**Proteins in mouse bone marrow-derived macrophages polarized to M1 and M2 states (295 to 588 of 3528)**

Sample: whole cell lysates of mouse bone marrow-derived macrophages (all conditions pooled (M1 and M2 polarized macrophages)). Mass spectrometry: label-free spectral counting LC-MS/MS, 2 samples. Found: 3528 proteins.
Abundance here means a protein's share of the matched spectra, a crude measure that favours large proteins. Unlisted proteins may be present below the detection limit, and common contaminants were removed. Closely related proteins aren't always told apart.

295. 26S proteasome regulatory subunit 6B (Psmc4)	0.067%
296. Pleckstrin homology domain-containing family O member 2 (Plekho2)	0.067%
297. Serine/threonine-protein phosphatase PP1-alpha catalytic subunit (Ppp1ca)	0.067%
298. Proteasome activator complex subunit 1 (Psme1)	0.067%
299. H-2 class I histocompatibility antigen, D-B alpha chain (H2-D1)	0.067%
300. Coatomer subunit delta (Arcn1)	0.067%
301. Succinate dehydrogenase [ubiquinone] flavoprotein subunit, mitochondrial (Sdha)	0.066%
302. Pleckstrin (Plek)	0.066%
303. Plasma membrane calcium-transporting ATPase 1 (Atp2b1)	0.066%
304. Guanine nucleotide-binding protein G(I)/G(S)/G(T) subunit beta-2 (Gnb2)	0.066%
305. Nck-associated protein 1-like (Nckap1l)	0.066%
306. Lymphocyte-specific protein 1 (Lsp1)	0.065%
307. Heat shock protein 105 kDa (Hsph1)	0.065%
308. Small ribosomal subunit protein eS4 (Rps4x)	0.065%
309. Cathepsin Z (Ctsz)	0.065%
310. Aspartate--tRNA ligase, cytoplasmic (Dars1)	0.065%
311. Serine/threonine-protein kinase PAK 2 (Pak2)	0.065%
312. Ezrin (Ezr)	0.064%
313. Beta-hexosaminidase subunit alpha (Hexa)	0.064%
314. Proteasome subunit alpha type-1 (Psma1)	0.064%
315. ATP-dependent RNA helicase DHX15 (Dhx15)	0.064%
316. ADP-ribosylation factor 1 (Arf1)	0.064%
317. Engulfment and cell motility protein 1 (Elmo1)	0.064%
318. Heterogeneous nuclear ribonucleoprotein Q (Syncrip)	0.064%
319. 116 kDa U5 small nuclear ribonucleoprotein component (Eftud2)	0.064%
320. Tubulin beta-4B chain (Tubb4b)	0.064%
321. Succinyl-CoA:3-ketoacid coenzyme A transferase 1, mitochondrial (Oxct1)	0.063%
322. Coactosin-like protein (Cotl1)	0.063%
323. Protein transport protein Sec23B (Sec23b)	0.063%
324. BOS complex subunit NOMO1 (Nomo1)	0.063%
325. Acid ceramidase (Asah1)	0.063%
326. Exportin-1 (Xpo1)	0.063%
327. Cytoplasmic aconitate hydratase (Aco1)	0.062%
328. AHNAK nucleoprotein 2 (Ahnak2)	0.062%
329. Huntingtin-interacting protein 1 (Hip1)	0.062%
330. Nucleoside diphosphate kinase A (Nme1)	0.062%
331. LIM and SH3 domain protein 1 (Lasp1)	0.062%
332. Annexin A7 (Anxa7)	0.062%
333. Peroxisomal multifunctional enzyme type 2 (Hsd17b4)	0.062%
334. 26S proteasome non-ATPase regulatory subunit 3 (Psmd3)	0.062%
335. Large ribosomal subunit protein uL10 (Rplp0)	0.062%
336. Y-box-binding protein 1 (Ybx1)	0.062%
337. Ras-related protein Rab-5C (Rab5c)	0.062%
338. Lamina-associated polypeptide 2, isoforms beta/delta/epsilon/gamma (Tmpo)	0.062%
339. Glycogen phosphorylase, brain form (Pygb)	0.062%
340. Splicing factor 3B subunit 2 (Sf3b2)	0.062%
341. cAMP-dependent protein kinase type I-alpha regulatory subunit (Prkar1a)	0.061%
342. Alpha-N-acetylglucosaminidase (Naglu)	0.061%
343. Adenylosuccinate synthetase isozyme 2 (Adss2)	0.061%
344. Eukaryotic translation initiation factor 3 subunit C (Eif3c)	0.061%
345. Aldo-keto reductase family 1 member B1 (Akr1b1)	0.061%
346. Rho guanine nucleotide exchange factor 1 (Arhgef1)	0.061%
347. Isocitrate dehydrogenase [NADP], mitochondrial (Idh2)	0.061%
348. Phosphatidylinositol 3,4,5-trisphosphate 5-phosphatase 1 (Inpp5d)	0.061%
349. Eukaryotic translation initiation factor 3 subunit B (Eif3b)	0.061%
350. Rho GTPase-activating protein 45 (Arhgap45)	0.061%
351. Non-POU domain-containing octamer-binding protein (Nono)	0.061%
352. Ubiquitin-ribosomal protein eS31 fusion protein (Rps27a)	0.061%
353. V-type proton ATPase subunit a (Tcirg1)	0.061%
354. Chromodomain-helicase-DNA-binding protein 4 (Chd4)	0.061%
355. Plexin-B2 (Plxnb2)	0.061%
356. Integrin alpha-X (Itgax)	0.06%
357. Ubiquitin carboxyl-terminal hydrolase 14 (Usp14)	0.06%
358. Ubiquitin carboxyl-terminal hydrolase 9X (Usp9x)	0.06%
359. V-type proton ATPase subunit H (Atp6v1h)	0.06%
360. Interferon-induced very large GTPase 1 (Gvin1)	0.06%
361. Sphingosine-1-phosphate lyase 1 (Sgpl1)	0.06%
362. Dipeptidyl peptidase 3 (Dpp3)	0.06%
363. Oxysterol-binding protein-related protein 8 (Osbpl8)	0.06%
364. Rabankyrin-5 (Ankfy1)	0.06%
365. Nucleoprotein TPR (Tpr)	0.06%
366. Large ribosomal subunit protein uL18 (Rpl5)	0.059%
367. Acetyl-CoA acetyltransferase, mitochondrial (Acat1)	0.059%
368. 26S proteasome regulatory subunit 10B (Psmc6)	0.059%
369. Intersectin-1 (Itsn1)	0.059%
370. GTP-binding nuclear protein Ran (Ran)	0.059%
371. Vesicle-fusing ATPase (Nsf)	0.059%
372. CD180 antigen (Cd180)	0.059%
373. Protein-tyrosine kinase 2-beta (Ptk2b)	0.058%
374. Ribosomal protein S6 kinase alpha-3 (Rps6ka3)	0.058%
375. Cytoplasmic dynein 1 intermediate chain 2 (Dync1i2)	0.058%
376. Glutathione S-transferase Mu 1 (Gstm1)	0.058%
377. Hexokinase-2 (Hk2)	0.058%
378. Spliceosome RNA helicase Ddx39b (Ddx39b)	0.058%
379. Apolipoprotein B receptor (Apobr)	0.057%
380. Aspartate aminotransferase, mitochondrial (Got2)	0.057%
381. Signal transducer and activator of transcription 1 (Stat1)	0.057%
382. Protein transport protein Sec31A (Sec31a)	0.057%
383. Phosphoribosylformylglycinamidine synthase (Pfas)	0.056%
384. CD166 antigen (Alcam)	0.056%
385. 14-3-3 protein beta/alpha (Ywhab)	0.056%
386. Proteasome subunit alpha type-7 (Psma7)	0.056%
387. Large ribosomal subunit protein uL30 (Rpl7)	0.056%
388. Beta-galactosidase (Glb1)	0.056%
389. Peptidyl-prolyl cis-trans isomerase B (Ppib)	0.056%
390. Ena/VASP-like protein (Evl)	0.056%
391. Phosphatidylinositol transfer protein alpha isoform (Pitpna)	0.056%
392. Ras-related protein Rab-11B (Rab11b)	0.056%
393. Cytosol aminopeptidase (Lap3)	0.056%
394. Structural maintenance of chromosomes protein 1A (Smc1a)	0.056%
395. Zyxin (Zyx)	0.056%
396. Citrate synthase, mitochondrial (Cs)	0.056%
397. Galectin-3-binding protein (Lgals3bp)	0.056%
398. Dedicator of cytokinesis protein 8 (Dock8)	0.056%
399. Electron transfer flavoprotein subunit alpha, mitochondrial (Etfa)	0.055%
400. AP-2 complex subunit mu (Ap2m1)	0.055%
401. Eukaryotic translation initiation factor 2 subunit 1 (Eif2s1)	0.055%
402. 26S proteasome non-ATPase regulatory subunit 13 (Psmd13)	0.055%
403. High mobility group protein B1 (Hmgb1)	0.055%
404. Aspartyl/asparaginyl beta-hydroxylase (Asph)	0.055%
405. Mitochondrial adenyl nucleotide antiporter SLC25A24 (Slc25a24)	0.055%
406. AP-3 complex subunit beta-1 (Ap3b1)	0.055%
407. Electrogenic aspartate/glutamate antiporter SLC25A12, mitochondrial (Slc25a12)	0.055%
408. Perilipin-3 (Plin3)	0.054%
409. Bifunctional phosphoribosylaminoimidazole carboxylase/phosphoribosylaminoimidazole succinocarboxamide synthetase (Paics)	0.054%
410. 3-ketoacyl-CoA thiolase A, peroxisomal (Acaa1a)	0.054%
411. Serine--tRNA ligase, cytoplasmic (Sars1)	0.054%
412. Solute carrier family 25 member 3 (Slc25a3)	0.054%
413. Ubiquitin-associated protein 2-like (Ubap2l)	0.054%
414. Matrin-3 (Matr3)	0.054%
415. Rho GTPase-activating protein 17 (Arhgap17)	0.054%
416. Multifunctional protein CAD (Cad)	0.053%
417. Actin-related protein 2/3 complex subunit 5 (Arpc5)	0.053%
418. Methionine--tRNA ligase, cytoplasmic (Mars1)	0.053%
419. Vinculin (Vcl)	0.053%
420. Prothymosin alpha (Ptma)	0.053%
421. 4-trimethylaminobutyraldehyde dehydrogenase (Aldh9a1)	0.053%
422. Dynactin subunit 2 (Dctn2)	0.053%
423. Osteoclast-stimulating factor 1 (Ostf1)	0.053%
424. Alpha-centractin (Actr1a)	0.053%
425. Cell division control protein 42 homolog (Cdc42)	0.053%
426. UMP-CMP kinase (Cmpk1)	0.053%
427. Alpha-2-macroglobulin receptor-associated protein (Lrpap1)	0.053%
428. Large ribosomal subunit protein P2 (Rplp2)	0.053%
429. Heterogeneous nuclear ribonucleoprotein H (Hnrnph1)	0.053%
430. Tryptophan--tRNA ligase, cytoplasmic (Wars1)	0.053%
431. CYFIP-related Rac1 interactor B (Cyrib)	0.053%
432. Protein Niban 1 (Niban1)	0.053%
433. Ornithine aminotransferase, mitochondrial (Oat)	0.052%
434. Histone H1.4 (H1-4)	0.052%
435. Cathepsin S (Ctss)	0.052%
436. Leukotriene A-4 hydrolase (Lta4h)	0.052%
437. V-type proton ATPase subunit C 1 (Atp6v1c1)	0.052%
438. Leucine-rich PPR motif-containing protein, mitochondrial (Lrpprc)	0.052%
439. Tyrosine-protein kinase SYK (Syk)	0.052%
440. AP-2 complex subunit alpha-1 (Ap2a1)	0.052%
441. Small ribosomal subunit protein uS15 (Rps13)	0.052%
442. Asparagine--tRNA ligase, cytoplasmic (Nars1)	0.052%
443. Endoplasmic reticulum resident protein 29 (Erp29)	0.052%
444. Glycine amidinotransferase, mitochondrial (Gatm)	0.052%
445. Small ribosomal subunit protein uS7 (Rps5)	0.052%
446. Adapter Sh3bgrl (Sh3bgrl)	0.052%
447. ATP-dependent 6-phosphofructokinase, liver type (Pfkl)	0.052%
448. Protein PRRC2C (Prrc2c)	0.052%
449. Formin-like protein 1 (Fmnl1)	0.052%
450. Protein mono-ADP-ribosyltransferase PARP14 (Parp14)	0.051%
451. Interferon-inducible GTPase 1 (Iigp1)	0.051%
452. DNA damage-binding protein 1 (Ddb1)	0.051%
453. Septin-2 (Septin2)	0.051%
454. Biliverdin reductase A (Blvra)	0.051%
455. Non-selective voltage-gated ion channel VDAC1 (Vdac1)	0.051%
456. Transmembrane emp24 domain-containing protein 10 (Tmed10)	0.051%
457. Myc box-dependent-interacting protein 1 (Bin1)	0.051%
458. Phosphatidylinositol-binding clathrin assembly protein (Picalm)	0.051%
459. Cytoplasmic dynein 1 light intermediate chain 1 (Dync1li1)	0.051%
460. Activator of 90 kDa heat shock protein ATPase homolog 1 (Ahsa1)	0.051%
461. Peroxiredoxin-5, mitochondrial (Prdx5)	0.051%
462. V-type proton ATPase 116 kDa subunit a 1 (Atp6v0a1)	0.05%
463. Glycine--tRNA ligase (Gars1)	0.05%
464. Regulator of nonsense transcripts 1 (Upf1)	0.05%
465. Coronin-7 (Coro7)	0.05%
466. Neutrophil cytosol factor 1 (Ncf1)	0.05%
467. Cullin-associated NEDD8-dissociated protein 1 (Cand1)	0.05%
468. Constitutive coactivator of PPAR-gamma-like protein 1 (FAM120A)	0.05%
469. Exportin-2 (Cse1l)	0.049%
470. Histone H2A type 1-B (H2ac4)	0.049%
471. Platelet-activating factor acetylhydrolase IB subunit beta (Pafah1b1)	0.049%
472. Heterogeneous nuclear ribonucleoprotein U-like protein 2 (Hnrnpul2)	0.049%
473. 26S proteasome non-ATPase regulatory subunit 12 (Psmd12)	0.049%
474. SERPINE1 mRNA-binding protein 1 (Serbp1)	0.049%
475. Long-chain-fatty-acid--CoA ligase 1 (Acsl1)	0.049%
476. Threonine--tRNA ligase 1, cytoplasmic (Tars1)	0.048%
477. NPC intracellular cholesterol transporter 2 (Npc2)	0.048%
478. C-1-tetrahydrofolate synthase, cytoplasmic (Mthfd1)	0.048%
479. Phosphoenolpyruvate carboxykinase [GTP], mitochondrial (Pck2)	0.048%
480. Puromycin-sensitive aminopeptidase (Npepps)	0.048%
481. Dedicator of cytokinesis protein 10 (Dock10)	0.048%
482. Farnesyl pyrophosphate synthase (Fdps)	0.048%
483. 14-3-3 protein gamma (Ywhag)	0.048%
484. Heterogeneous nuclear ribonucleoprotein D0 (Hnrnpd)	0.048%
485. Small ribosomal subunit protein uS5 (Rps2)	0.048%
486. Eukaryotic translation initiation factor 3 subunit L (Eif3l)	0.048%
487. Rho-related GTP-binding protein RhoG (Rhog)	0.048%
488. Thymosin beta-4 (Tmsb4x)	0.048%
489. Vacuolar protein sorting-associated protein 4B (Vps4b)	0.048%
490. Heterogeneous nuclear ribonucleoprotein A/B (Hnrnpab)	0.048%
491. Proteasome subunit alpha type-5 (Psma5)	0.048%
492. Integrin beta-1 (Itgb1)	0.048%
493. Lupus La protein homolog (Ssb)	0.048%
494. Drebrin-like protein (Dbnl)	0.048%
495. Signal transducer and activator of transcription 3 (Stat3)	0.048%
496. Eukaryotic translation initiation factor 4B (Eif4b)	0.047%
497. Guanine deaminase (Gda)	0.047%
498. Xaa-Pro dipeptidase (Pepd)	0.047%
499. Catenin delta-1 (Ctnnd1)	0.047%
500. Septin-7 (Septin7)	0.047%
501. Long-chain-fatty-acid--CoA ligase 4 (Acsl4)	0.047%
502. Long-chain specific acyl-CoA dehydrogenase, mitochondrial (Acadl)	0.047%
503. SUMO-activating enzyme subunit 1 (Sae1)	0.047%
504. Unconventional myosin-Va (Myo5a)	0.047%
505. Thioredoxin reductase 1, cytoplasmic (Txnrd1)	0.047%
506. Electron transfer flavoprotein subunit beta (Etfb)	0.047%
507. Ras-related protein Rab-2A (Rab2a)	0.047%
508. Eukaryotic translation initiation factor 2 subunit 3, X-linked (Eif2s3x)	0.047%
509. ATP-dependent RNA helicase DDX1 (Ddx1)	0.047%
510. Alpha-soluble NSF attachment protein (Napa)	0.047%
511. PDZ and LIM domain protein 5 (Pdlim5)	0.047%
512. 55 kDa erythrocyte membrane protein (Mpp1)	0.047%
513. Serine/arginine repetitive matrix protein 2 (Srrm2)	0.047%
514. Dolichyl-diphosphooligosaccharide--protein glycosyltransferase 48 kDa subunit (Ddost)	0.047%
515. UMP-CMP kinase 2, mitochondrial (Cmpk2)	0.047%
516. Sorting nexin-6 (Snx6)	0.046%
517. Proteasome subunit beta type-1 (Psmb1)	0.046%
518. Intermembrane lipid transfer protein VPS13C (Vps13c)	0.046%
519. Small ribosomal subunit protein eS8 (Rps8)	0.046%
520. Vesicle-associated membrane protein-associated protein A (Vapa)	0.046%
521. Eukaryotic translation initiation factor 4 gamma 2 (Eif4g2)	0.046%
522. Ubiquitin-like modifier-activating enzyme 6 (Uba6)	0.046%
523. Atlastin-3 (Atl3)	0.046%
524. SUMO-activating enzyme subunit 2 (Uba2)	0.046%
525. Adenine phosphoribosyltransferase (Aprt)	0.046%
526. Peroxiredoxin-6 (Prdx6)	0.046%
527. Translationally-controlled tumor protein (Tpt1)	0.046%
528. NADPH oxidase 2 (Cybb)	0.046%
529. Interferon-induced protein with tetratricopeptide repeats 3 (Ifit3)	0.046%
530. Transferrin receptor protein 1 (Tfrc)	0.045%
531. Trifunctional enzyme subunit beta, mitochondrial (Hadhb)	0.045%
532. Proteasome subunit alpha type-2 (Psma2)	0.045%
533. Large ribosomal subunit protein uL16 (Rpl10)	0.045%
534. Mesencephalic astrocyte-derived neurotrophic factor (Manf)	0.045%
535. Large ribosomal subunit protein uL2 (Rpl8)	0.045%
536. Glucosamine-6-phosphate deaminase 1 (Gnpda1)	0.045%
537. Plastin-3 (Pls3)	0.045%
538. Proteasome subunit alpha type-6 (Psma6)	0.045%
539. Unconventional myosin-IXb (Myo9b)	0.045%
540. Peroxiredoxin-2 (Prdx2)	0.045%
541. Small ribosomal subunit protein eS17 (Rps17)	0.045%
542. Non-selective voltage-gated ion channel VDAC3 (Vdac3)	0.045%
543. Radixin (Rdx)	0.045%
544. F-actin-capping protein subunit alpha-1 (Capza1)	0.045%
545. Tyrosine-protein kinase CSK (Csk)	0.045%
546. Rho GTPase-activating protein 1 (Arhgap1)	0.045%
547. AP-3 complex subunit delta-1 (Ap3d1)	0.045%
548. Tubulin beta-5 chain (Tubb5)	0.045%
549. Neutrophil cytosol factor 2 (Ncf2)	0.045%
550. 26S proteasome regulatory subunit 8 (Psmc5)	0.045%
551. V-type proton ATPase subunit d 1 (Atp6v0d1)	0.045%
552. BTB/POZ domain-containing protein KCTD12 (Kctd12)	0.045%
553. Inosine-5'-monophosphate dehydrogenase 2 (Impdh2)	0.045%
554. Serine/arginine-rich splicing factor 1 (Srsf1)	0.045%
555. Syntaxin-binding protein 2 (Stxbp2)	0.045%
556. Amino acid transporter heavy chain SLC3A2 (Slc3a2)	0.045%
557. Hsc70-interacting protein (St13)	0.044%
558. Small ribosomal subunit protein eS7 (Rps7)	0.044%
559. Twinfilin-2 (Twf2)	0.044%
560. Peroxiredoxin-4 (Prdx4)	0.044%
561. Actin-related protein 2/3 complex subunit 4 (Arpc4)	0.044%
562. Very-long-chain 3-oxoacyl-CoA reductase (Hsd17b12)	0.044%
563. STE20-like serine/threonine-protein kinase (Slk)	0.044%
564. Heme oxygenase 2 (Hmox2)	0.044%
565. Small ribosomal subunit protein uS4 (Rps9)	0.044%
566. Lysosome-associated membrane glycoprotein 1 (Lamp1)	0.044%
567. 26S proteasome non-ATPase regulatory subunit 6 (Psmd6)	0.044%
568. Monofunctional C1-tetrahydrofolate synthase, mitochondrial (Mthfd1l)	0.044%
569. Elongation factor 1-delta (Eef1d)	0.044%
570. Cysteine--tRNA ligase, cytoplasmic (Cars1)	0.044%
571. Serine/threonine-protein phosphatase 2A catalytic subunit beta isoform (Ppp2cb)	0.044%
572. ERO1-like protein alpha (Ero1a)	0.044%
573. Apoptosis-associated speck-like protein containing a CARD (Pycard)	0.044%
574. Hsp90 co-chaperone Cdc37 (Cdc37)	0.044%
575. 26S proteasome non-ATPase regulatory subunit 11 (Psmd11)	0.044%
576. Unconventional myosin-XVIIIa (Myo18a)	0.044%
577. Alpha-mannosidase 2 (Man2a1)	0.044%
578. Chitinase-like protein 3 (Chil3)	0.043%
579. Pyridoxal kinase (Pdxk)	0.043%
580. Endoplasmic reticulum aminopeptidase 1 (Erap1)	0.043%
581. Microtubule-associated protein 1S (Map1s)	0.043%
582. Isocitrate dehydrogenase [NAD] subunit alpha, mitochondrial (Idh3a)	0.043%
583. Heterogeneous nuclear ribonucleoproteins C1/C2 (Hnrnpc)	0.043%
584. Calpain small subunit 1 (Capns1)	0.043%
585. 5'-3' exonuclease PLD4 (Pld4)	0.043%
586. Growth factor receptor-bound protein 2 (Grb2)	0.043%
587. Proteasome subunit beta type-2 (Psmb2)	0.043%
588. Prohibitin-2 (Phb2)	0.043%